# C4B63_14g184 (Uncharacterized protein), Trypanosoma cruzi

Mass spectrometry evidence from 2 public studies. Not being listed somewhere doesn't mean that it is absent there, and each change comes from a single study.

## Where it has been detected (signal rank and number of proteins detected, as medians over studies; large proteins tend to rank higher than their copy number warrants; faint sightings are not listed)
- cultured cells (Trypanosoma cruzi with Rattus norvegicus) — rank 350 of 3100 (1 study)
- trypomastigotes — rank 460 of 2300 (1 study)
- cultured cells — rank 790 of 3200 (1 study)

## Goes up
- Trypanosoma cruzi Sylvio X10 metacyclic trypomastigotes purified from culture vs Trypanosoma cruzi Sylvio X10 epimastigotes from axenic culture | metacyclic trypomastigotes vs epimastigotes | 2.1x (n=4)
- Trypanosoma cruzi Sylvio X10 amastigotes purified from infected H9-C2 cardiomyocyte cultures vs Trypanosoma cruzi Sylvio X10 epimastigotes from axenic culture | amastigotes vs epimastigotes | 2.5x (n=4)